== MonoCarboxylate Transporter family (mct-4) in Caenorhabditis elegans ==

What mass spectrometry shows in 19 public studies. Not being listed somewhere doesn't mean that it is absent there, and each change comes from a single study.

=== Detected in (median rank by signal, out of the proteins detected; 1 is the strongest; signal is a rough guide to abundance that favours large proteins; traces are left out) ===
- whole animal — rank 1100 of 5500 (2 studies, 1100 to 1200)
- intestine — rank 940 of 2100 (1 study)
- larva — rank 1500 of 3300 (1 study)
- whole body — rank 1900 of 5100 (4 studies, 1500 to 2800)
- adult worm — rank 1300 of 2100 (1 study)
- whole organism — rank 2000 of 4100 (6 studies, 990 to 2400)
- dauer larva — rank 2200 of 3100 (1 study)
- young adult — rank 3000 of 4900 (1 study)

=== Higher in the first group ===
- whole daf-2(e1370) mutant Caenorhabditis elegans larvae | L3 larvae (exiting dauer) vs dauer larvae | 2.8-fold (n=3)

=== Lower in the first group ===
- single whole adult Caenorhabditis elegans worms | adult day 10 vs adult day 1 | 1.7-fold (n=10)
- insoluble protein aggregates from Caenorhabditis elegans | day 6 vs day 0, wild type | 4.3-fold (n=3)
- soluble fraction of lysate from non-synchronized hsp-17 deletion Caenorhabditis elegans heated at 37 °C | added Sip1 vs no added chaperone | 2.8-fold (n=4)
- whole adult C. elegans worms | day 5 vs day 1 of adulthood, wild type | 1.9-fold (n=4)
- whole adult C. elegans worms | day 15 vs day 1 of adulthood, wild type | 2-fold (n=4)
- whole adult Caenorhabditis elegans worms fed E. coli HT115 | adult day 12 vs adult day 2, both control RNAi | 1.8-fold (n=5)

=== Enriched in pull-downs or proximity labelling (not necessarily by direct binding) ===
- streptavidin pull-downs of biotinylated proteins from whole L4/young adult Caenorhabditis elegans MP3 strain | SUTU-7::TurboID pull-down in maco-1 mutant vs SEC-61.B TurboID control | 2.2-fold (n=3)

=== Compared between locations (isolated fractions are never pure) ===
- Caenorhabditis elegans | gonad vs intestine, single-worm tissue | quantified only in intestine, 1 worm (n=6)
- Caenorhabditis elegans | gonad vs intestine, tissue pooled from five worms | 56-fold lower (n=4)